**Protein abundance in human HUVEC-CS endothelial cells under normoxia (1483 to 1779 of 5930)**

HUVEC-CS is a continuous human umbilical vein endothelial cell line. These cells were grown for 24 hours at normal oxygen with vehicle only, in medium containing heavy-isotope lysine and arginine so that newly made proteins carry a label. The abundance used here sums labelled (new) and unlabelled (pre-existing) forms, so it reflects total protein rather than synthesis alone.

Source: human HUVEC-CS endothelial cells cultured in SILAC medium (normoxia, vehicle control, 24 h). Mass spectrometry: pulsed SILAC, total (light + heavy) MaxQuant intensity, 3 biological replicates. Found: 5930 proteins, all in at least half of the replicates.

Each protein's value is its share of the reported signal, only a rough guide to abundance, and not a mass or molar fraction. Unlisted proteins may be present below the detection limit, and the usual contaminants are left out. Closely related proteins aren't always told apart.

| Rank | Gene name | Protein id | Protein | Abundance (ppm) |
| --- | --- | --- | --- | --- |
| 1483 | PCK2 | Q16822 | Phosphoenolpyruvate carboxykinase [GTP], mitochondrial | 62 |
| 1484 | ARPC1A | Q92747 | Actin-related protein 2/3 complex subunit 1A | 62 |
| 1485 | NDUFV2 | P19404 | NADH dehydrogenase [ubiquinone] flavoprotein 2, mitochondrial | 62 |
| 1486 | LARP4 | Q71RC2 | La-related protein 4 | 62 |
| 1487 | BCAR3 | O75815 | Breast cancer anti-estrogen resistance protein 3 | 61 |
| 1488 | NECAP2 | Q9NVZ3 | Adaptin ear-binding coat-associated protein 2 | 61 |
| 1489 | NSDHL | Q15738 | Sterol-4-alpha-carboxylate 3-dehydrogenase, decarboxylating | 61 |
| 1490 | TOMM70 | O94826 | Mitochondrial import receptor subunit TOM70 | 61 |
| 1491 | PLCB3 | Q01970 | 1-phosphatidylinositol 4,5-bisphosphate phosphodiesterase beta-3 | 61 |
| 1492 | CROCC | Q5TZA2 | Rootletin | 61 |
| 1493 | ECI1 | P42126 | Enoyl-CoA delta isomerase 1, mitochondrial | 61 |
| 1494 | TBCD | Q9BTW9 | Tubulin-specific chaperone D | 61 |
| 1495 | EIF4E | P06730 | Eukaryotic translation initiation factor 4E | 61 |
| 1496 | MBNL1 | Q9NR56 | Muscleblind-like protein 1 | 61 |
| 1497 | PPP1R2B/PPP1R2 | Q6NXS1 | Protein phosphatase inhibitor 2 family member B | 61 |
| 1498 | IDE | P14735 | Insulin-degrading enzyme | 61 |
| 1499 | NCLN | Q969V3 | BOS complex subunit NCLN | 61 |
| 1500 | OGFOD1 | Q8N543 | Prolyl 3-hydroxylase OGFOD1 | 61 |
| 1501 | TACC3 | Q9Y6A5 | Transforming acidic coiled-coil-containing protein 3 | 60 |
| 1502 | UCHL3 | P15374 | Ubiquitin carboxyl-terminal hydrolase isozyme L3 | 60 |
| 1503 | HSP90AB4P | Q58FF6 | Putative heat shock protein HSP 90-beta 4 | 60 |
| 1504 | ISOC1 | Q96CN7 | Isochorismatase domain-containing protein 1 | 60 |
| 1505 | LMAN2 | Q12907 | Vesicular integral-membrane protein VIP36 | 60 |
| 1506 | SRPK1 | Q96SB4 | SRSF protein kinase 1 | 60 |
| 1507 | MLEC | Q14165 | Malectin | 60 |
| 1508 | PHF5A | Q7RTV0 | PHD finger-like domain-containing protein 5A | 60 |
| 1509 | ABI1 | Q8IZP0 | Abl interactor 1 | 60 |
| 1510 | CLIP2 | Q9UDT6 | CAP-Gly domain-containing linker protein 2 | 59 |
| 1511 | ZMPSTE24 | O75844 | CAAX prenyl protease 1 homolog | 59 |
| 1512 | OPA1 | O60313 | Dynamin-like GTPase OPA1, mitochondrial | 59 |
| 1513 | DLGAP5 | Q15398 | Disks large-associated protein 5 | 59 |
| 1514 | NDUFB10 | O96000 | NADH dehydrogenase [ubiquinone] 1 beta subcomplex subunit 10 | 59 |
| 1515 | OGDH | Q02218 | 2-oxoglutarate dehydrogenase complex component E1 | 59 |
| 1516 | PPID | Q08752 | Peptidyl-prolyl cis-trans isomerase D | 59 |
| 1517 | SUMO1 | P63165 | Small ubiquitin-related modifier 1 | 59 |
| 1518 | UTRN | P46939 | Utrophin | 58 |
| 1519 | RPL28 | P46779 | Large ribosomal subunit protein eL28 | 58 |
| 1520 | AHNAK2 | Q8IVF2 | Protein AHNAK2 | 58 |
| 1521 | BUD31 | P41223 | Protein BUD31 homolog | 58 |
| 1522 | VPS26A | O75436 | Vacuolar protein sorting-associated protein 26A | 58 |
| 1523 | SNX1 | Q13596 | Sorting nexin-1 | 58 |
| 1524 | PMM2 | O15305 | Phosphomannomutase 2 | 58 |
| 1525 | ARID1A | O14497 | AT-rich interactive domain-containing protein 1A | 58 |
| 1526 | ELOB | Q15370 | Elongin-B | 58 |
| 1527 | BIN1 | O00499 | Myc box-dependent-interacting protein 1 | 58 |
| 1528 | UFC1 | Q9Y3C8 | Ubiquitin-fold modifier-conjugating enzyme 1 | 58 |
| 1529 | GPD2 | P43304 | Glycerol-3-phosphate dehydrogenase, mitochondrial | 58 |
| 1530 | DLG1 | Q12959 | Disks large homolog 1 | 57 |
| 1531 | CUL3 | Q13618 | Cullin-3 | 57 |
| 1532 | ZNF622 | Q969S3 | Cytoplasmic 60S subunit biogenesis factor ZNF622 | 57 |
| 1533 | PPP1R7 | Q15435 | Protein phosphatase 1 regulatory subunit 7 | 57 |
| 1534 | JAK1 | P23458 | Tyrosine-protein kinase JAK1 | 57 |
| 1535 | AP2M1 | Q96CW1 | AP-2 complex subunit mu | 57 |
| 1536 | FBXO2 | Q9UK22 | F-box only protein 2 | 57 |
| 1537 | NTMT1 | Q9BV86 | N-terminal Xaa-Pro-Lys N-methyltransferase 1 | 57 |
| 1538 | PYM1 | Q9BRP8 | Partner of Y14 and mago | 57 |
| 1539 | HINT2 | Q9BX68 | Adenosine 5'-monophosphoramidase HINT2 | 57 |
| 1540 | BYSL | Q13895 | Bystin | 57 |
| 1541 | PDCD10 | Q9BUL8 | Programmed cell death protein 10 | 57 |
| 1542 | NUP210 | Q8TEM1 | Nuclear pore membrane glycoprotein 210 | 56 |
| 1543 | SON | P18583 | Protein SON | 56 |
| 1544 | NME1 | P15531 | Nucleoside diphosphate kinase A | 56 |
| 1545 | TMEM165 | Q9HC07 | Putative divalent cation/proton antiporter TMEM165 | 56 |
| 1546 | ACOT9 | Q9Y305 | Acyl-coenzyme A thioesterase 9, mitochondrial | 56 |
| 1547 | RAB18 | Q9NP72 | Ras-related protein Rab-18 | 56 |
| 1548 | EMG1 | Q92979 | Ribosomal RNA small subunit methyltransferase NEP1 | 56 |
| 1549 | PICALM | Q13492 | Phosphatidylinositol-binding clathrin assembly protein | 56 |
| 1550 | PGM3 | O95394 | Phosphoacetylglucosamine mutase | 56 |
| 1551 | EEA1 | Q15075 | Early endosome antigen 1 | 56 |
| 1552 | LYAR | Q9NX58 | Cell growth-regulating nucleolar protein | 56 |
| 1553 | CLTB | P09497 | Clathrin light chain B | 56 |
| 1554 | RBM22 | Q9NW64 | Pre-mRNA-splicing factor RBM22 | 56 |
| 1555 | FERMT2 | Q96AC1 | Fermitin family homolog 2 | 56 |
| 1556 | CLPX | O76031 | ATP-dependent clpX-like chaperone, mitochondrial | 56 |
| 1557 | CCDC86 | Q9H6F5 | Coiled-coil domain-containing protein 86 | 56 |
| 1558 | STT3B | Q8TCJ2 | Dolichyl-diphosphooligosaccharide--protein glycosyltransferase subunit STT3B | 56 |
| 1559 | GNS | P15586 | N-acetylglucosamine-6-sulfatase | 56 |
| 1560 | UHRF1 | Q96T88 | E3 ubiquitin-protein ligase UHRF1 | 56 |
| 1561 | HEATR1 | Q9H583 | HEAT repeat-containing protein 1 | 56 |
| 1562 | POLR1C | O15160 | DNA-directed RNA polymerases I and III subunit RPAC1 | 55 |
| 1563 | REXO2 | Q9Y3B8 | Oligoribonuclease, mitochondrial | 55 |
| 1564 | RNF126 | Q9BV68 | E3 ubiquitin-protein ligase RNF126 | 55 |
| 1565 | NDUFS2 | O75306 | NADH dehydrogenase [ubiquinone] iron-sulfur protein 2, mitochondrial | 55 |
| 1566 | RFTN1 | Q14699 | Raftlin | 55 |
| 1567 | ACSL1 | P33121 | Long-chain-fatty-acid--CoA ligase 1 | 55 |
| 1568 | KIF11 | P52732 | Kinesin-like protein KIF11 | 55 |
| 1569 | CPSF1 | Q10570 | Cleavage and polyadenylation specificity factor subunit 1 | 55 |
| 1570 | SPTLC1 | O15269 | Serine palmitoyltransferase 1 | 55 |
| 1571 | BID | P55957 | BH3-interacting domain death agonist | 55 |
| 1572 | CCAR1 | Q8IX12 | Cell division cycle and apoptosis regulator protein 1 | 55 |
| 1573 | NUP160 | Q12769 | Nuclear pore complex protein Nup160 | 55 |
| 1574 | NDUFA9 | Q16795 | NADH dehydrogenase [ubiquinone] 1 alpha subcomplex subunit 9, mitochondrial | 55 |
| 1575 | TSFM | P43897 | Elongation factor Ts, mitochondrial | 55 |
| 1576 | RAB21 | Q9UL25 | Ras-related protein Rab-21 | 55 |
| 1577 | PDCD11 | Q14690 | Protein RRP5 homolog | 55 |
| 1578 | SORD | Q00796 | Sorbitol dehydrogenase | 55 |
| 1579 | TRMT10C | Q7L0Y3 | tRNA methyltransferase 10 homolog C | 54 |
| 1580 | POP1 | Q99575 | Ribonucleases P/MRP protein subunit POP1 | 54 |
| 1581 | RAVER1 | A0A087WZ13 | Ribonucleoprotein PTB-binding 1 | 54 |
| 1582 | ADK | P55263 | Adenosine kinase | 54 |
| 1583 | PUS7 | Q96PZ0 | Pseudouridylate synthase 7 homolog | 54 |
| 1584 | EXOSC7 | Q15024 | Exosome complex component RRP42 | 54 |
| 1585 | ARL8B | Q9NVJ2 | ADP-ribosylation factor-like protein 8B | 54 |
| 1586 | KIF23 | Q02241 | Kinesin-like protein KIF23 | 54 |
| 1587 | UBE2O | Q9C0C9 | (E3-independent) E2 ubiquitin-conjugating enzyme | 54 |
| 1588 | NLE1 | Q9NVX2 | Notchless protein homolog 1 | 54 |
| 1589 | AGFG1 | P52594 | Arf-GAP domain and FG repeat-containing protein 1 | 54 |
| 1590 | ACACA | Q13085 | Acetyl-CoA carboxylase 1 | 54 |
| 1591 | RBM27 | Q9P2N5 | RNA-binding protein 27 | 54 |
| 1592 | AMPD2 | Q01433 | AMP deaminase 2 | 54 |
| 1593 | FAF1 | Q9UNN5 | FAS-associated factor 1 | 54 |
| 1594 | UBAP2 | Q5T6F2 | Ubiquitin-associated protein 2 | 54 |
| 1595 | SH3KBP1 | Q96B97 | SH3 domain-containing kinase-binding protein 1 | 54 |
| 1596 | AP3B1 | O00203 | AP-3 complex subunit beta-1 | 53 |
| 1597 | POLE3 | Q9NRF9 | DNA polymerase epsilon subunit 3 | 53 |
| 1598 | GMPPB | Q9Y5P6 | Mannose-1-phosphate guanylyltransferase catalytic subunit beta | 53 |
| 1599 | DDX54 | Q8TDD1 | ATP-dependent RNA helicase DDX54 | 53 |
| 1600 | CTSA | P10619 | Lysosomal protective protein | 53 |
| 1601 | CLNS1A | P54105 | Methylosome subunit pICln | 53 |
| 1602 | TNFAIP2 | Q03169 | Tumor necrosis factor alpha-induced protein 2 | 53 |
| 1603 | SEPTIN8 | Q92599 | Septin-8 | 53 |
| 1604 | RIPOR1 | Q6ZS17 | Rho family-interacting cell polarization regulator 1 | 53 |
| 1605 | RPL34 | P49207 | Large ribosomal subunit protein eL34 | 53 |
| 1606 | MOB1A | Q9H8S9 | MOB kinase activator 1A | 53 |
| 1607 | PPP1R18 | Q6NYC8 | Phostensin | 53 |
| 1608 | IDH3B | O43837 | Isocitrate dehydrogenase [NAD] subunit beta, mitochondrial | 53 |
| 1609 | DOHH | Q9BU89 | Deoxyhypusine hydroxylase | 53 |
| 1610 | ATP6V1G1 | O75348 | V-type proton ATPase subunit G 1 | 53 |
| 1611 | PMVK | Q15126 | Phosphomevalonate kinase | 53 |
| 1612 | CRKL | P46109 | Crk-like protein | 53 |
| 1613 | EIF2AK2 | P19525 | Interferon-induced, double-stranded RNA-activated protein kinase | 52 |
| 1614 | LANCL1 | O43813 | Glutathione S-transferase LANCL1 | 52 |
| 1615 | SEPTIN10 | Q9P0V9 | Septin-10 | 52 |
| 1616 | MOGS | Q13724 | Mannosyl-oligosaccharide glucosidase | 52 |
| 1617 | GPX4 | P36969 | Phospholipid hydroperoxide glutathione peroxidase GPX4 | 52 |
| 1618 | TM9SF2 | Q99805 | Transmembrane 9 superfamily member 2 | 52 |
| 1619 | ATP5MG | O75964 | ATP synthase F(0) complex subunit g, mitochondrial | 52 |
| 1620 | DOCK7 | Q96N67 | Dedicator of cytokinesis protein 7 | 52 |
| 1621 | PELP1 | Q8IZL8 | Proline-, glutamic acid- and leucine-rich protein 1 | 52 |
| 1622 | RHOG | P84095 | Rho-related GTP-binding protein RhoG | 52 |
| 1623 | SAMM50 | Q9Y512 | Sorting and assembly machinery component 50 homolog | 52 |
| 1624 | PPP1R8 | Q12972 | Nuclear inhibitor of protein phosphatase 1 | 51 |
| 1625 | CELF1 | Q92879 | CUGBP Elav-like family member 1 | 51 |
| 1626 | CDCP1 | Q9H5V8 | CUB domain-containing protein 1 | 51 |
| 1627 | LAMTOR5 | O43504 | Ragulator complex protein LAMTOR5 | 51 |
| 1628 | ATP5ME | P56385 | ATP synthase F(0) complex subunit e, mitochondrial | 51 |
| 1629 | BPNT1 | O95861 | 3'(2'),5'-bisphosphate nucleotidase 1 | 51 |
| 1630 | ITGA5 | P08648 | Integrin alpha-5 | 51 |
| 1631 | HSPA4L | O95757 | Heat shock 70 kDa protein 4L | 51 |
| 1632 | GORASP2 | Q9H8Y8 | Golgi reassembly-stacking protein 2 | 51 |
| 1633 | NUDCD1 | Q96RS6 | NudC domain-containing protein 1 | 51 |
| 1634 | H3BN98 | H3BN98 | 40S ribosomal protein S15a | 51 |
| 1635 | UTP14A | Q9BVJ6 | U3 small nucleolar RNA-associated protein 14 homolog A | 51 |
| 1636 | NEDD4L | Q96PU5 | E3 ubiquitin-protein ligase NEDD4-like | 51 |
| 1637 | CHCHD3 | Q9NX63 | MICOS complex subunit MIC19 | 51 |
| 1638 | RIPK1 | Q13546 | Receptor-interacting serine/threonine-protein kinase 1 | 50 |
| 1639 | CSTF3 | Q12996 | Cleavage stimulation factor subunit 3 | 50 |
| 1640 | FHL1 | Q13642 | Four and a half LIM domains protein 1 | 50 |
| 1641 | SEC61A1 | P61619 | Protein transport protein Sec61 subunit alpha isoform 1 | 50 |
| 1642 | ACOT1 | Q86TX2 | Acyl-coenzyme A thioesterase 1 | 50 |
| 1643 | DNTTIP2 | Q5QJE6 | Deoxynucleotidyltransferase terminal-interacting protein 2 | 50 |
| 1644 | RELA | Q04206 | Transcription factor p65 | 50 |
| 1645 | ALKBH1 | Q13686 | Nucleic acid dioxygenase ALKBH1 | 50 |
| 1646 | PDS5B | Q9NTI5 | Sister chromatid cohesion protein PDS5 homolog B | 50 |
| 1647 | NOP16 | Q9Y3C1 | Nucleolar protein 16 | 50 |
| 1648 | STK4 | Q13043 | Serine/threonine-protein kinase 4 | 50 |
| 1649 | BZW2 | Q9Y6E2 | eIF5-mimic protein 1 | 50 |
| 1650 | TXNDC9 | O14530 | Thioredoxin domain-containing protein 9 | 50 |
| 1651 | MDN1 | Q9NU22 | Midasin | 50 |
| 1652 | STX7 | O15400 | Syntaxin-7 | 50 |
| 1653 | PIP4K2C | Q8TBX8 | Phosphatidylinositol 5-phosphate 4-kinase type-2 gamma | 50 |
| 1654 | GPS1 | Q13098 | COP9 signalosome complex subunit 1 | 49 |
| 1655 | DNAJC11 | Q9NVH1 | DnaJ homolog subfamily C member 11 | 49 |
| 1656 | HBS1L | Q9Y450 | HBS1-like protein | 49 |
| 1657 | TBL3 | Q12788 | Transducin beta-like protein 3 | 49 |
| 1658 | CDC20 | Q12834 | Cell division cycle protein 20 homolog | 49 |
| 1659 | MPST | P25325 | 3-mercaptopyruvate sulfurtransferase | 49 |
| 1660 | RCN2 | Q14257 | Reticulocalbin-2 | 49 |
| 1661 | HM13 | Q8TCT9 | Signal peptide peptidase | 49 |
| 1662 | WASHC2A | Q641Q2 | WASH complex subunit 2A | 49 |
| 1663 | PPA2 | Q9H2U2 | Inorganic pyrophosphatase 2, mitochondrial | 49 |
| 1664 | MAP2K1 | Q02750 | Dual specificity mitogen-activated protein kinase kinase 1 | 49 |
| 1665 | ITPR3 | Q14573 | Inositol 1,4,5-trisphosphate-gated calcium channel ITPR3 | 49 |
| 1666 | MCMBP | Q9BTE3 | Mini-chromosome maintenance complex-binding protein | 49 |
| 1667 | RHEB | Q15382 | GTP-binding protein Rheb | 49 |
| 1668 | RDH11 | Q8TC12 | Retinol dehydrogenase 11 | 49 |
| 1669 | TIMM8A | O60220 | Mitochondrial import inner membrane translocase subunit Tim8 A | 49 |
| 1670 | RTF2 | Q9BY42 | Replication termination factor 2 | 49 |
| 1671 | CYB5B | O43169 | Cytochrome b5 type B | 49 |
| 1672 | CBX1 | P83916 | Chromobox protein homolog 1 | 49 |
| 1673 | SRSF5 | Q13243 | Serine/arginine-rich splicing factor 5 | 48 |
| 1674 | SLC2A1 | P11166 | Solute carrier family 2, facilitated glucose transporter member 1 | 48 |
| 1675 | SLC25A11 | Q02978 | Mitochondrial 2-oxoglutarate/malate carrier protein | 48 |
| 1676 | CCDC22 | O60826 | Coiled-coil domain-containing protein 22 | 48 |
| 1677 | UMPS | P11172 | Uridine 5'-monophosphate synthase | 48 |
| 1678 | COPS2 | P61201 | COP9 signalosome complex subunit 2 | 48 |
| 1679 | KPNA3 | O00505 | Importin subunit alpha-4 | 48 |
| 1680 | GNL3L | Q9NVN8 | Guanine nucleotide-binding protein-like 3-like protein | 48 |
| 1681 | P3H2 | Q8IVL5 | Prolyl 3-hydroxylase 2 | 48 |
| 1682 | ZC3H18 | Q86VM9 | Zinc finger CCCH domain-containing protein 18 | 48 |
| 1683 | ADAM9 | Q13443 | Disintegrin and metalloproteinase domain-containing protein 9 | 48 |
| 1684 | PRPSAP1 | Q14558 | Phosphoribosyl pyrophosphate synthase-associated protein 1 | 48 |
| 1685 | C8orf33 | Q9H7E9 | UPF0488 protein C8orf33 | 48 |
| 1686 | RPL31 | P62899 | Large ribosomal subunit protein eL31 | 48 |
| 1687 | BAZ1B | Q9UIG0 | Tyrosine-protein kinase BAZ1B | 48 |
| 1688 | RPF2 | Q9H7B2 | Ribosome production factor 2 homolog | 48 |
| 1689 | UTP20 | O75691 | Small subunit processome component 20 homolog | 48 |
| 1690 | HPCAL1 | P37235 | Hippocalcin-like protein 1 | 48 |
| 1691 | MRPL15 | Q9P015 | Large ribosomal subunit protein uL15m | 48 |
| 1692 | SKIC8 | Q9GZS3 | Superkiller complex protein 8 | 47 |
| 1693 | ACBD3 | Q9H3P7 | Golgi resident protein GCP60 | 47 |
| 1694 | AAAS | Q9NRG9 | Aladin | 47 |
| 1695 | PDXDC1 | Q6P996 | Pyridoxal-dependent decarboxylase domain-containing protein 1 | 47 |
| 1696 | PSMB7 | Q99436 | Proteasome subunit beta type-7 | 47 |
| 1697 | GNL1 | P36915 | Guanine nucleotide-binding protein-like 1 | 47 |
| 1698 | PTCD1 | O75127 | Pentatricopeptide repeat-containing protein 1, mitochondrial | 47 |
| 1699 | BLVRA | P53004 | Biliverdin reductase A | 47 |
| 1700 | M6PR | P20645 | Cation-dependent mannose-6-phosphate receptor | 47 |
| 1701 | IGF2R | P11717 | Cation-independent mannose-6-phosphate receptor | 47 |
| 1702 | OSBPL9 | Q96SU4 | Oxysterol-binding protein-related protein 9 | 47 |
| 1703 | SPAG5 | Q96R06 | Sperm-associated antigen 5 | 47 |
| 1704 | SLC16A1 | P53985 | Monocarboxylate transporter 1 | 47 |
| 1705 | COA7 | Q96BR5 | Cytochrome c oxidase assembly factor 7 | 47 |
| 1706 | IMPDH1 | P20839 | Inosine-5'-monophosphate dehydrogenase 1 | 47 |
| 1707 | WDR82 | Q6UXN9 | WD repeat-containing protein 82 | 47 |
| 1708 | TIGAR | Q9NQ88 | Fructose-2,6-bisphosphatase TIGAR | 47 |
| 1709 | MAP2K3 | P46734 | Dual specificity mitogen-activated protein kinase kinase 3 | 47 |
| 1710 | PITPNA | Q00169 | Phosphatidylinositol transfer protein alpha isoform | 46 |
| 1711 | ARRB1 | P49407 | Beta-arrestin-1 | 46 |
| 1712 | CUL2 | Q13617 | Cullin-2 | 46 |
| 1713 | RNF114 | Q9Y508 | E3 ubiquitin-protein ligase RNF114 | 46 |
| 1714 | ITPRIP | Q8IWB1 | Inositol 1,4,5-trisphosphate receptor-interacting protein | 46 |
| 1715 | HEBP2 | Q9Y5Z4 | Heme-binding protein 2 | 46 |
| 1716 | CENPF | P49454 | Centromere protein F | 46 |
| 1717 | ALDH4A1 | P30038 | Delta-1-pyrroline-5-carboxylate dehydrogenase, mitochondrial | 46 |
| 1718 | NAA10 | P41227 | N-alpha-acetyltransferase 10 | 46 |
| 1719 | NUP43 | Q8NFH3 | Nucleoporin Nup43 | 46 |
| 1720 | POLDIP2 | Q9Y2S7 | Polymerase delta-interacting protein 2 | 46 |
| 1721 | SMARCB1 | Q12824 | SWI/SNF-related matrix-associated actin-dependent regulator of chromatin subfamily B member 1 | 46 |
| 1722 | MRPS22 | P82650 | Small ribosomal subunit protein mS22 | 46 |
| 1723 | TMED7 | Q9Y3B3 | Transmembrane emp24 domain-containing protein 7 | 46 |
| 1724 | SNAP23 | O00161 | Synaptosomal-associated protein 23 | 46 |
| 1725 | WDR5 | P61964 | WD repeat-containing protein 5 | 46 |
| 1726 | NF1 | P21359 | Neurofibromin | 46 |
| 1727 | PCNP | Q8WW12 | PEST proteolytic signal-containing nuclear protein | 46 |
| 1728 | TIMM9 | Q9Y5J7 | Mitochondrial import inner membrane translocase subunit Tim9 | 45 |
| 1729 | SDF2L1 | Q9HCN8 | Stromal cell-derived factor 2-like protein 1 | 45 |
| 1730 | SLTM | Q9NWH9 | SAFB-like transcription modulator | 45 |
| 1731 | NXF1 | Q9UBU9 | Nuclear RNA export factor 1 | 45 |
| 1732 | PFKM | P08237 | ATP-dependent 6-phosphofructokinase, muscle type | 45 |
| 1733 | ERLIN1 | O75477 | Erlin-1 | 45 |
| 1734 | BLMH | Q13867 | Bleomycin hydrolase | 45 |
| 1735 | ATAD1 | Q8NBU5 | Outer mitochondrial transmembrane helix translocase | 45 |
| 1736 | NUP88 | Q99567 | Nuclear pore complex protein Nup88 | 45 |
| 1737 | NPM3 | O75607 | Nucleoplasmin-3 | 45 |
| 1738 | AP1G1 | O43747 | AP-1 complex subunit gamma-1 | 45 |
| 1739 | GNPDA1 | P46926 | Glucosamine-6-phosphate deaminase 1 | 45 |
| 1740 | NUFIP2 | Q7Z417 | FMR1-interacting protein NUFIP2 | 45 |
| 1741 | RPA3 | P35244 | Replication protein A 14 kDa subunit | 45 |
| 1742 | PLCG1 | P19174 | 1-phosphatidylinositol 4,5-bisphosphate phosphodiesterase gamma-1 | 44 |
| 1743 | SSR1 | P43307 | Translocon-associated protein subunit alpha | 44 |
| 1744 | PTPN23 | Q9H3S7 | Tyrosine-protein phosphatase non-receptor type 23 | 44 |
| 1745 | RRP1 | P56182 | Ribosomal RNA processing protein 1 homolog A | 44 |
| 1746 | MRPL44 | Q9H9J2 | Large ribosomal subunit protein mL44 | 44 |
| 1747 | SCFD1 | Q8WVM8 | Sec1 family domain-containing protein 1 | 44 |
| 1748 | PPP2CA | P67775 | Serine/threonine-protein phosphatase 2A catalytic subunit alpha isoform | 44 |
| 1749 | EIF2B2 | P49770 | Translation initiation factor eIF2B subunit beta | 44 |
| 1750 | COPS8 | Q99627 | COP9 signalosome complex subunit 8 | 44 |
| 1751 | EMC2 | Q15006 | ER membrane protein complex subunit 2 | 44 |
| 1752 | SEC23IP | Q9Y6Y8 | SEC23-interacting protein | 44 |
| 1753 | EPN1 | Q9Y6I3 | Epsin-1 | 44 |
| 1754 | KIFC1 | Q9BW19 | Kinesin-like protein KIFC1 | 44 |
| 1755 | TKFC | Q3LXA3 | Triokinase/FMN cyclase | 44 |
| 1756 | MRPL49 | Q13405 | Large ribosomal subunit protein mL49 | 44 |
| 1757 | HNRNPH2 | P55795 | Heterogeneous nuclear ribonucleoprotein H2 | 44 |
| 1758 | PSMD9 | O00233 | 26S proteasome non-ATPase regulatory subunit 9 | 43 |
| 1759 | NUP35 | Q8NFH5 | Nucleoporin NUP35 | 43 |
| 1760 | RFC2 | P35250 | Replication factor C subunit 2 | 43 |
| 1761 | ERCC6L | Q2NKX8 | DNA excision repair protein ERCC-6-like | 43 |
| 1762 | TMX3 | Q96JJ7 | Protein disulfide-isomerase TMX3 | 43 |
| 1763 | APPL1 | Q9UKG1 | DCC-interacting protein 13-alpha | 43 |
| 1764 | AMACR | Q9UHK6 | Alpha-methylacyl-CoA racemase | 43 |
| 1765 | CDK11B/CDK11A | P21127 | Cyclin-dependent kinase 11B | 43 |
| 1766 | PUS1 | G8JLB3 | tRNA pseudouridine synthase | 43 |
| 1767 | AFG3L2 | Q9Y4W6 | Mitochondrial inner membrane m-AAA protease component AFG3L2 | 43 |
| 1768 | SERPINB8 | P50452 | Serpin B8 | 43 |
| 1769 | WDR43 | Q15061 | WD repeat-containing protein 43 | 43 |
| 1770 | YME1L1 | Q96TA2 | ATP-dependent zinc metalloprotease YME1L1 | 43 |
| 1771 | DNAJA3 | Q96EY1 | DnaJ homolog subfamily A member 3, mitochondrial | 43 |
| 1772 | LSS | P48449 | Lanosterol synthase | 43 |
| 1773 | HSPA6/HSPA7 | P17066 | Heat shock 70 kDa protein 6 | 43 |
| 1774 | CDH2 | P19022 | Cadherin-2 | 43 |
| 1775 | GBF1 | Q92538 | Golgi-specific brefeldin A-resistance guanine nucleotide exchange factor 1 | 43 |
| 1776 | HGS | O14964 | Hepatocyte growth factor-regulated tyrosine kinase substrate | 43 |
| 1777 | NDUFAF2 | Q8N183 | NADH dehydrogenase [ubiquinone] 1 alpha subcomplex assembly factor 2 | 43 |
| 1778 | FAHD2A | Q96GK7 | Oxaloacetate tautomerase FAHD2A, mitochondrial | 42 |
| 1779 | PON2 | Q15165 | Serum paraoxonase/arylesterase 2 | 42 |